# Membrane lipid species of wild-type Streptococcus pyogenes M28PF1 grown in THY with Tween 80

Wild-type Streptococcus pyogenes of the M28 serotype was grown to mid-exponential phase in THY broth supplemented with Tween 80, a detergent that releases oleic acid. Streptococci can take up this exogenous fatty acid and build it into their membrane lipids. Exogenous fatty acids also feed back through the FabT repressor to dampen the bacterium's own type II fatty acid synthesis. Total lipids were extracted, separated by normal-phase chromatography and identified by mass spectrometry.

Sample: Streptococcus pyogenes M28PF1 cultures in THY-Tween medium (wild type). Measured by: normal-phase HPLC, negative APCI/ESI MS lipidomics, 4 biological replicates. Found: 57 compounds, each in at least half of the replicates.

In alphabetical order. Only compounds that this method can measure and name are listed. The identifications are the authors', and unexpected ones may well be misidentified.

- CL 62:1
- CL 62:2
- CL 64:1
- CL 64:2
- CL 64:3
- CL 64:4
- CL 65:2
- CL 66:2
- CL 66:3
- CL 66:4
- CL 68:2
- CL 68:3
- CL 68:4
- CL 70:2
- CL 70:3
- CL 70:4
- DeoxCL 64:2
- DeoxCL 64:3
- DeoxCL 64:4
- DeoxCL 66:3
- DeoxCL 66:4
- DeoxCL 66:5
- DeoxCL 68:3
- DeoxCL 68:4
- DeoxCL 68:5
- DeoxCL 70:3
- DeoxCL 70:4
- DeoxCL 70:5
- DGDG 32:1
- DGDG 32:2
- DGDG 34:1
- DGDG 34:2
- DGDG 36:1
- DGDG 36:2
- MGDG 32:1
- MGDG 32:2
- MGDG 34:1
- MGDG 34:2
- MGDG 34:3
- MGDG 35:1
- MGDG 35:2
- MGDG 36:1
- MGDG 36:2
- MGDG 36:3
- PG 28:0
- PG 30:0
- PG 30:1
- PG 30:2
- PG 32:1
- PG 32:2
- PG 33:1
- PG 34:1
- PG 34:2
- PG 34:3
- PG 36:1
- PG 36:2
- PG 36:3

Detected species cover phosphatidylglycerol, cardiolipin, and mono- and diglucosyl-diacylglycerol, the usual membrane lipid classes of streptococci. Diacyl species with 36 carbons, such as PG 36:2 and MGDG 36:2, carry 18-carbon chains, but streptococci also make such chains themselves, so these species alone do not show incorporation of oleate.